**PP_1795, Uncharacterized protein in Pseudomonas putida**

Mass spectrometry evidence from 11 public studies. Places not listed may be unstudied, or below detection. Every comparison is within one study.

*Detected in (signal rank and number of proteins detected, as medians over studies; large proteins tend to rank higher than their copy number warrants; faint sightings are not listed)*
- cultured cells: #1000 of 2000 (11 studies, middle half 730 to 1200)

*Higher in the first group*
- p-coumarate added to D-alanine and L-malate vs D-alanine and L-malate alone, in engineered Pseudomonas putida KT2440 strain grown in M9 minimal medium: 3.8× (n=3)
- CRISPRi of PP_0226, PP_0597, PP_4678 vs control strain, in Pseudomonas putida KT2440 cultures: 7.2× (n=3)

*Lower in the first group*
- L-malate added to D-alanine vs D-alanine alone, in engineered Pseudomonas putida KT2440 strain grown in M9 minimal medium: 2.3× (n=3)
- acetate vs glucose as carbon source, in Pseudomonas putida KT2440 wild-type strain cultures: 2.4× (n=3)
- evolved strain LSM1 vs parental strain JE3692, both in glucose minimal medium, in cells of engineered Pseudomonas putida KT2440 strains: 1.7× (n=4)
- evolved strain LSM1 vs parental strain JE3692, both in high sugar mixture medium, in cells of engineered Pseudomonas putida KT2440 strains: 2.4× (n=4)
- 24 h vs 8 h in deepwell plates, in Pseudomonas putida KT2440 engineered strain 2595: quantified only in deepwell 8 h (n=3)
- 48 h vs 8 h in deepwell plates, in Pseudomonas putida KT2440 engineered strain 2595: quantified only in deepwell 8 h (n=3)
- 24 h vs 8 h in tubes, in Pseudomonas putida KT2440 engineered strain 2595: 1.6× (n=3)
- 48 h vs 8 h in tubes, in Pseudomonas putida KT2440 engineered strain 2595: quantified only in tube 8 h (n=3)
- CRISPRi PP_0368+PP_0437 vs control strain, in Pseudomonas putida KT2440 CRISPRi strains engineered for isoprenol production: 2× (n=3)
- CRISPRi PP_0368+PP_0528+PP_0812 vs control strain, in Pseudomonas putida KT2440 CRISPRi strains engineered for isoprenol production: 4.1× (n=3)
- CRISPRi PP_0751+PP_0815+PP_4189 vs control strain, in Pseudomonas putida KT2440 CRISPRi strains engineered for isoprenol production: 1.6× (n=3)
- CRISPRi PP_0751+PP_4191 vs control strain, in Pseudomonas putida KT2440 CRISPRi strains engineered for isoprenol production: 1.8× (n=3); this study has 6 more such comparisons
- 0.5 uM PQQ vs DMSO, start-phase culture, in Pseudomonas putida KT2440 cells: 1.5× (n=4)
- 50 uM PQQ vs DMSO, start-phase culture, in Pseudomonas putida KT2440 cells: 1.7× (n=4)
- acetate-evolved clone vs parental strain, both grown in 100 mM acetate, in genome-reduced Pseudomonas putida KT2440 SEM1.4 cells grown on acetate minimal medium: quantified only in Parental (n=4)
- gacA E197K and fabB L77P double mutant vs parental strain, both grown in 100 mM acetate, in genome-reduced Pseudomonas putida KT2440 SEM1.4 cells grown on acetate minimal medium: 4.9× (n=4)

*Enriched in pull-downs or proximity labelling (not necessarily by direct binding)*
- PQQ2 probe vs native PQQ, in Pseudomonas putida KT2440 cells labeled in situ and enriched on streptavidin: 2.1× (n=4)